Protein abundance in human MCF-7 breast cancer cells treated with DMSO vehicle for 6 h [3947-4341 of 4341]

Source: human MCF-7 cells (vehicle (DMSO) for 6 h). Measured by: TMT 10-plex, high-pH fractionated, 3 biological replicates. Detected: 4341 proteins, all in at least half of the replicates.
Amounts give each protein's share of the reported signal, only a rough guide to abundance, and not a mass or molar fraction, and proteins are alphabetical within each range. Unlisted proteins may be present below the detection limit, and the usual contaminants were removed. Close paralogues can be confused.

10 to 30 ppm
Gene name	Protein name
ABCB6	ATP-binding cassette sub-family B member 6
ACTR1B	Beta-centractin
ADD1	Alpha-adducin
AFG2B	ATPase family gene 2 protein homolog B
AGO1	Protein argonaute-1
AHCYL2	Adenosylhomocysteinase 3
AKR1C2	Aldo-keto reductase family 1 member C2
AP4M1	AP-4 complex subunit mu-1
APOOL	MICOS complex subunit MIC27
ARIH2	E3 ubiquitin-protein ligase ARIH2
ARMH3	Armadillo-like helical domain-containing protein 3
ATN1	Atrophin-1
ATP2C1	Calcium-transporting ATPase type 2C member 1
BCAS3	BCAS3 microtubule associated cell migration factor
BCL7B	B-cell CLL/lymphoma 7 protein family member B
BLOC1S4	Biogenesis of lysosome-related organelles complex 1 subunit 4
BRMS1	Breast cancer metastasis-suppressor 1
BUB1B	Mitotic checkpoint serine/threonine-protein kinase BUB1 beta
C1orf122	Uncharacterized protein C1orf122
CALCOCO1	Calcium-binding and coiled-coil domain-containing protein 1
CAPN7	Calpain-7
CAV1	Caveolin-1
CCM2	Cerebral cavernous malformations 2 protein
CCNK	Cyclin-K
CDCA3	Cell division cycle-associated protein 3
CHML	Rab proteins geranylgeranyltransferase component A 2
CLASRP	CLK4-associating serine/arginine rich protein
CLU	Clusterin
CMSS1	Protein CMSS1
COA4	Cytochrome c oxidase assembly factor 4 homolog, mitochondrial
CROCC	Rootletin
CSNK1G3	Casein kinase I isoform gamma-3
CXorf38	Uncharacterized protein CXorf38
CYTH2	Cytohesin-2
DCTN6	Dynactin subunit 6
DHX32	Putative pre-mRNA-splicing factor ATP-dependent RNA helicase DHX32
DNAAF2	Protein kintoun
DNTTIP1	Deoxynucleotidyltransferase terminal-interacting protein 1
DOCK7	Dedicator of cytokinesis protein 7
EIF4EBP2	Eukaryotic translation initiation factor 4E-binding protein 2
EMC4	ER membrane protein complex subunit 4
ENOSF1	Mitochondrial enolase superfamily member 1
FAAH	Fatty-acid amide hydrolase 1
FCSK	L-fucose kinase
FOXO3	Forkhead box protein O3
FRG1	Protein FRG1
GALC	Galactocerebrosidase
GNL3L	Guanine nucleotide-binding protein-like 3-like protein
GTPBP3	5-taurinomethyluridine-[tRNA] synthase subunit GTPB3, mitochondrial
HCK	Tyrosine-protein kinase HCK
HECTD3	E3 ubiquitin-protein ligase HECTD3
HPS6	BLOC-2 complex member HPS6
ICA1	Islet cell autoantigen 1
IFITM3	Interferon-induced transmembrane protein 3
IKBIP	Inhibitor of nuclear factor kappa-B kinase-interacting protein
ILRUN	Protein ILRUN
INTS12	Integrator complex subunit 12
INTS14	Integrator complex subunit 14
INTS7	Integrator complex subunit 7
KANK2	KN motif and ankyrin repeat domain-containing protein 2
KIF16B	Kinesin-like protein KIF16B
KIF2C	Kinesin-like protein KIF2C
KIFAP3	Kinesin-associated protein 3
KNSTRN	Small kinetochore-associated protein
LIN7A	Protein lin-7 homolog A
LRCH1	Leucine-rich repeat and calponin homology domain-containing protein 1
LTV1	Protein LTV1 homolog
MARCHF5	E3 ubiquitin-protein ligase MARCHF5
MCEE	Methylmalonyl-CoA epimerase, mitochondrial
MED12	Mediator of RNA polymerase II transcription subunit 12
MED21	Mediator of RNA polymerase II transcription subunit 21
MED6	Mediator of RNA polymerase II transcription subunit 6
METTL16	RNA N(6)-adenosine-methyltransferase METTL16
Mgu	Uroporphyrinogen-III synthase
MRTFA	Myocardin-related transcription factor A
MTIF3	Translation initiation factor IF-3, mitochondrial
MTMR6	Phosphatidylinositol-3,5-bisphosphate 3-phosphatase MTMR6
MUC1	Mucin-1
MVB12A	Multivesicular body subunit 12A
NDUFAF3	NADH dehydrogenase [ubiquinone] 1 alpha subcomplex assembly factor 3
NEPRO	Nucleolus and neural progenitor protein
NFKB2	Nuclear factor NF-kappa-B p100 subunit
NIPBL	Nipped-B-like protein
NIPSNAP2	Protein NipSnap homolog 2
NSL1	Kinetochore-associated protein NSL1 homolog
NUDT8	Mitochondrial coenzyme A diphosphatase NUDT8
OSBPL1A	Oxysterol-binding protein-related protein 1
PAN2	PAN2-PAN3 deadenylation complex catalytic subunit PAN2
PARP4	Protein mono-ADP-ribosyltransferase PARP4
PCM1	Pericentriolar material 1 protein
PHC2	Polyhomeotic-like protein 2
PHKB	Phosphorylase b kinase regulatory subunit beta
PICK1	PRKCA-binding protein
PNPLA8	Calcium-independent phospholipase A2-gamma
POLR2M	DNA-directed RNA polymerase II subunit GRINL1A, isoforms 4/5
PPP1R14B	Protein phosphatase 1 regulatory subunit 14B
PPP1R21	Protein phosphatase 1 regulatory subunit 21
PSMG3	Proteasome assembly chaperone 3
PVR	Poliovirus receptor
RABGAP1L	Rab GTPase-activating protein 1-like
RAD51C	DNA repair protein RAD51 homolog 3
RAI1	Retinoic acid-induced protein 1
RANBP10	Ran-binding protein 10
RBMXL2	RNA-binding motif protein, X-linked-like-2
RIGI	Antiviral innate immune response receptor RIG-I
RIOK1	Serine/threonine-protein kinase RIO1
RIOX2	Ribosomal oxygenase 2
RNASEL	2-5A-dependent ribonuclease
RNF2	E3 ubiquitin-protein ligase RING2
RPL36AL	Ribosomal protein eL42-like
RRAS	Ras-related protein R-Ras
RUFY2	RUN and FYVE domain-containing protein 2
SAP130	Histone deacetylase complex subunit SAP130
SEL1L	Protein sel-1 homolog 1
SERINC5	Serine incorporator 5
SFXN2	Sideroflexin-2
SH2D4A	SH2 domain-containing protein 4A
SIGIRR	Single Ig IL-1-related receptor
SIRT5	NAD-dependent protein deacylase sirtuin-5, mitochondrial
SLC12A9	Solute carrier family 12 member 9
SLC16A1	Monocarboxylate transporter 1
SLMAP	Sarcolemmal membrane-associated protein
SRA1	Steroid receptor RNA activator 1
SRPRA	Signal recognition particle receptor subunit alpha
STAT2	Signal transducer and activator of transcription 2
STK25	Serine/threonine-protein kinase 25
STXBP1	Syntaxin-binding protein 1
SULT1A3	Sulfotransferase 1A3
TACC1	Transforming acidic coiled-coil-containing protein 1
TAF5	Transcription initiation factor TFIID subunit 5
TAMM41	Phosphatidate cytidylyltransferase, mitochondrial
TARBP2	RISC-loading complex subunit TARBP2
TGFBRAP1	Transforming growth factor-beta receptor-associated protein 1
THEM6	Protein THEM6
THOC5	THO complex subunit 5
TMEM109	Voltage-gated monoatomic cation channel TMEM109
TNIP1	TNFAIP3-interacting protein 1
TRADD	Tumor necrosis factor receptor type 1-associated DEATH domain protein
TRIP12	E3 ubiquitin-protein ligase TRIP12
TSC22D2	TSC22 domain family protein 2
UBE2E3	Ubiquitin-conjugating enzyme E2 E3
UBL3	Ubiquitin-like protein 3
VPS37A	Vacuolar protein sorting-associated protein 37A
WDR46	WD repeat-containing protein 46
YIPF6	Protein YIPF6
YRDC	Threonylcarbamoyl-AMP synthase
ZFP36L1	mRNA decay activator protein ZFP36L1
ZNF346	Zinc finger protein 346

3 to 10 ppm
Gene name	Description
ABHD14B	Putative protein-lysine deacylase ABHD14B
ACTBL2	Beta-actin-like protein 2
ADSS1	Adenylosuccinate synthetase isozyme 1
AGAP3	Arf-GAP with GTPase, ANK repeat and PH domain-containing protein 3
AGMAT	Guanidino acid hydrolase, mitochondrial
AGTRAP	Type-1 angiotensin II receptor-associated protein
AKAP11	A-kinase anchor protein 11
AMIGO2	Amphoterin-induced protein 2
ARL15	ADP-ribosylation factor-like protein 15
ARNT	Aryl hydrocarbon receptor nuclear translocator
ARPIN	Arpin
ARRDC1	Arrestin domain-containing protein 1
ASF1B	Histone chaperone ASF1B
ATG2B	Autophagy-related protein 2 homolog B
ATXN7	Ataxin-7
AURKA	Aurora kinase A
BABAM2	BRISC and BRCA1-A complex member 2
BAG4	BAG family molecular chaperone regulator 4
BORCS8	BLOC-1-related complex subunit 8
BRAF	Serine/threonine-protein kinase B-raf
C15orf40	UPF0235 protein C15orf40
CACTIN	Splicing factor Cactin
CAMK1D	Calcium/calmodulin-dependent protein kinase type 1D
CARD19	Caspase recruitment domain-containing protein 19
CCDC50	Coiled-coil domain-containing protein 50
CCDC85C	Coiled-coil domain-containing protein 85C
CCNA2	Cyclin-A2
CDKN2AIP	CDKN2A-interacting protein
CDYL	Chromodomain Y-like protein
CENPH	Centromere protein H
CHD3	Chromodomain-helicase-DNA-binding protein 3
CHDH	Choline dehydrogenase, mitochondrial
CHMP2A	Charged multivesicular body protein 2a
CHURC1	Protein Churchill
CKAP2	Cytoskeleton-associated protein 2
CNNM3	Metal transporter CNNM3
COQ8B	Atypical kinase COQ8B, mitochondrial
CRBN	Protein cereblon
CRYZL1	Quinone oxidoreductase-like protein 1
CUSTOS	Protein CUSTOS
CWC22	Pre-mRNA-splicing factor CWC22 homolog
DCAF5	DDB1- and CUL4-associated factor 5
DCP1A	mRNA-decapping enzyme 1A
DCP1B	mRNA-decapping enzyme 1B
DDRGK1	DDRGK domain-containing protein 1
DDX59	Probable ATP-dependent RNA helicase DDX59
DLGAP5	Disks large-associated protein 5
DMAC2	Distal membrane-arm assembly complex protein 2
DNAJC21	DnaJ homolog subfamily C member 21
DNM1	Dynamin-1
DPH7	Diphthine methyltransferase
DUS1L	tRNA-dihydrouridine(16/17) synthase [NAD(P)(+)]-like
ECHDC1	Ethylmalonyl-CoA decarboxylase
EDEM3	ER degradation-enhancing alpha-mannosidase-like protein 3
EEIG1	Early estrogen-induced gene 1 protein
EFHD1	EF-hand domain-containing protein D1
EMC3	ER membrane protein complex subunit 3
EML1	Echinoderm microtubule-associated protein-like 1
EPB41	Protein 4.1
EPN2	Epsin-2
ERI1	3'-5' exoribonuclease 1
ERLEC1	Endoplasmic reticulum lectin 1
FASTKD5	FAST kinase domain-containing protein 5, mitochondrial
FBXO21	F-box only protein 21
FGD4	FYVE, RhoGEF and PH domain-containing protein 4
FIGNL1	Fidgetin-like protein 1
FTO	Alpha-ketoglutarate-dependent dioxygenase FTO
GADD45GIP1	Large ribosomal subunit protein mL64
GALNT1	Polypeptide N-acetylgalactosaminyltransferase 1
GALNT6	Polypeptide N-acetylgalactosaminyltransferase 6
GIT1	ARF GTPase-activating protein GIT1
GLRX	Glutaredoxin-1
GMEB2	Glucocorticoid modulatory element-binding protein 2
GNPDA2	Glucosamine-6-phosphate deaminase 2
GPATCH11	G patch domain-containing protein 11
HAUS4	HAUS augmin-like complex subunit 4
HLA-C	HLA class I histocompatibility antigen, C alpha chain
HMG20B	SWI/SNF-related matrix-associated actin-dependent regulator of chromatin subfamily E member 1-related
IGF2BP2	Insulin-like growth factor 2 mRNA-binding protein 2
IGFBP4	Insulin-like growth factor-binding protein 4
INCENP	Inner centromere protein
ING3	Inhibitor of growth protein 3
INTS10	Integrator complex subunit 10
INTS9	Integrator complex subunit 9
JUND	Transcription factor JunD
KATNAL2	Katanin p60 ATPase-containing subunit A-like 2
KIF4A	Chromosome-associated kinesin KIF4A
KTI12	Protein KTI12 homolog
LAMC1	Laminin subunit gamma-1
LPIN2	Phosphatidate phosphatase LPIN2
LRATD2	Protein LRATD2
LYPD3	Ly6/PLAUR domain-containing protein 3
LYRM7	Complex III assembly factor LYRM7
MAGI1	Membrane-associated guanylate kinase, WW and PDZ domain-containing protein 1
MAPK9	Mitogen-activated protein kinase 9
MECR	Enoyl-[acyl-carrier-protein] reductase, mitochondrial
MEN1	Menin
MGLL	Monoglyceride lipase
MKRN1	E3 ubiquitin-protein ligase makorin-1
MPDZ	Multiple PDZ domain protein
MRPS14	Small ribosomal subunit protein uS14m
MTMR14	Phosphatidylinositol-3,5-bisphosphate 3-phosphatase MTMR14
MTOR	Serine/threonine-protein kinase mTOR
MTSS2	Protein MTSS 2
MYL6B	Myosin light chain 6B
N4BP3	NEDD4-binding protein 3
NAPB	Beta-soluble NSF attachment protein
NECAB1	N-terminal EF-hand calcium-binding protein 1
NF2	Merlin
NHEJ1	Non-homologous end-joining factor 1
NHSL1	NHS-like protein 1
NOM1	Nucleolar MIF4G domain-containing protein 1
NOMO1	BOS complex subunit NOMO1
NOTCH3	Neurogenic locus notch homolog protein 3
NRDE2	Nuclear exosome regulator NRDE2
NUMBL	Numb-like protein
NVL	Nuclear valosin-containing protein-like
ORC4	Origin recognition complex subunit 4
P2RX4	P2X purinoceptor 4
PACSIN1	Protein kinase C and casein kinase substrate in neurons protein 1
PDCD2	Programmed cell death protein 2
PDSS2	All trans-polyprenyl-diphosphate synthase PDSS2
PGGT1B	Geranylgeranyl transferase type-1 subunit beta
PGR	Progesterone receptor
PHF10	PHD finger protein 10
PHF3	PHD finger protein 3
PHKA1	Phosphorylase b kinase regulatory subunit alpha, skeletal muscle isoform
PHLDA3	Pleckstrin homology-like domain family A member 3
PHLDB1	Pleckstrin homology-like domain family B member 1
PIGT	GPI-anchor transamidase component PIGT
PKN2	Serine/threonine-protein kinase N2
PKP2	Plakophilin-2
PKP4	Plakophilin-4
PLXDC2	Plexin domain-containing protein 2
PLXND1	Plexin-D1
PNISR	Arginine/serine-rich protein PNISR
PNKD	Probable thioesterase PNKD
POP4	Ribonuclease P protein subunit p29
PPP3CB	Serine/threonine-protein phosphatase 2B catalytic subunit beta isoform
PPP4R3B	Serine/threonine-protein phosphatase 4 regulatory subunit 3B
PSME4	Proteasome activator complex subunit 4
PTPRJ	Receptor-type tyrosine-protein phosphatase eta
PUM2	Pumilio homolog 2
PXDN	Peroxidasin homolog
QSOX2	Sulfhydryl oxidase 2
RAB15	Ras-related protein Rab-15
RAB2B	Ras-related protein Rab-2B
RAB4A	Ras-related protein Rab-4A
RAB4B	Ras-related protein Rab-4B
RARS2	Probable arginine--tRNA ligase, mitochondrial
RBM4B	RNA-binding protein 4B
RBM5	RNA-binding protein 5
RBMS1	RNA-binding motif, single-stranded-interacting protein 1
RBMX2	RNA-binding motif protein, X-linked 2
RBPJ	Recombining binding protein suppressor of hairless
RBSN	Rabenosyn-5
RDH11	Retinol dehydrogenase 11
RFXAP	Regulatory factor X-associated protein
RGS19	Regulator of G-protein signaling 19
RIC8B	Chaperone Ric-8B
RNF31	E3 ubiquitin-protein ligase RNF31
RPS6KB2	Ribosomal protein S6 kinase beta-2
RXRA	Retinoic acid receptor RXR-alpha
SCRN2	Secernin-2
SCRN3	Secernin-3
SDF2	Stromal cell-derived factor 2
SEC24B	Protein transport protein Sec24B
SEC63	Translocation protein SEC63 homolog
SENP3	Sentrin-specific protease 3
SERINC3	Serine incorporator 3
SH3BP5	SH3 domain-binding protein 5
SKIL	Ski-like protein
SLC30A1	Proton-coupled zinc antiporter SLC30A1
SLC4A7	Sodium bicarbonate cotransporter 3
SLC7A6OS	Probable RNA polymerase II nuclear localization protein SLC7A6OS
SMAD5	Mothers against decapentaplegic homolog 5
SMARCA2	SWI/SNF-related matrix-associated actin-dependent regulator of chromatin subfamily A member 2
SMC5	Structural maintenance of chromosomes protein 5
SMPDL3B	Acid sphingomyelinase-like phosphodiesterase 3b
SNX17	Sorting nexin-17
SPAG5	Sperm-associated antigen 5
SPG11	Spatacsin
SRXN1	Sulfiredoxin-1
ST14	Suppressor of tumorigenicity 14 protein
STAG1	Cohesin subunit SA-1
SUZ12	Polycomb protein SUZ12
SVIP	Small VCP/p97-interacting protein
TBC1D10B	TBC1 domain family member 10B
TFB2M	Dimethyladenosine transferase 2, mitochondrial
TIPIN	TIMELESS-interacting protein
TMEM263	Transmembrane protein 263
TMEM9B	Transmembrane protein 9B
TMLHE	Trimethyllysine dioxygenase, mitochondrial
TRMT5	tRNA (guanine(37)-N(1))-methyltransferase
TSPAN31	Tetraspanin-31
TSPAN6	Tetraspanin-6
TTC7A	Tetratricopeptide repeat protein 7A
TTI1	TELO2-interacting protein 1 homolog
TUBGCP2	Gamma-tubulin complex component 2
TYW5	tRNA wybutosine-synthesizing protein 5
UBE2D1	Ubiquitin-conjugating enzyme E2 D1
UNG	Uracil-DNA glycosylase
USP19	Ubiquitin carboxyl-terminal hydrolase 19
UTP18	U3 small nucleolar RNA-associated protein 18 homolog
VAMP2	Vesicle-associated membrane protein 2
VPS16	Vacuolar protein sorting-associated protein 16 homolog
WAC	WW domain-containing adapter protein with coiled-coil
XPNPEP3	Xaa-Pro aminopeptidase 3
YPEL5	Protein yippee-like 5
ZC2HC1A	Zinc finger C2HC domain-containing protein 1A
ZC3H11A	Zinc finger CCCH domain-containing protein 11A
ZFYVE19	Abscission/NoCut checkpoint regulator
ZHX3	Zinc fingers and homeoboxes protein 3
ZNF286A	Zinc finger protein 286A
ZNF595	Zinc finger protein 595
ZNF598	E3 ubiquitin-protein ligase ZNF598
ZNF609	Zinc finger protein 609
ZNF687	Zinc finger protein 687
ZNF703	Zinc finger protein 703
ZNHIT2	Zinc finger HIT domain-containing protein 2
ZWINT	Outer kinetochore KNL1 complex subunit ZWINT

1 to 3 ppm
Gene	Protein name
BCL7C	B-cell CLL/lymphoma 7 protein family member C
BCR	Breakpoint cluster region protein
CDC26	Anaphase-promoting complex subunit CDC26
CNNM2	Metal transporter CNNM2
DHX33	ATP-dependent RNA helicase DHX33
FXR2	RNA-binding protein FXR2
GNB4	Guanine nucleotide-binding protein subunit beta-4
GPN1	GPN-loop GTPase 1
KDM3A	Lysine-specific demethylase 3A
KEAP1	Kelch-like ECH-associated protein 1
KLC3	Kinesin light chain 3
MICALL1	MICAL-like protein 1
MT1A	Metallothionein-1A
NFAT5	Nuclear factor of activated T-cells 5
PDCD2L	Programmed cell death protein 2-like
PIP4K2B	Phosphatidylinositol 5-phosphate 4-kinase type-2 beta
PPM1F	Protein phosphatase 1F
RNF167	E3 ubiquitin-protein ligase RNF167
SRGAP1	SLIT-ROBO Rho GTPase-activating protein 1
TBL1X	F-box-like/WD repeat-containing protein TBL1X
TJAP1	Tight junction-associated protein 1
ZFAND5	AN1-type zinc finger protein 5
ZMYM3	Zinc finger MYM-type protein 3

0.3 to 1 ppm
Gene name	Name
BOD1L1	Biorientation of chromosomes in cell division protein 1-like 1
CRTC2	CREB-regulated transcription coactivator 2
INPP5F	Phosphatidylinositide phosphatase SAC2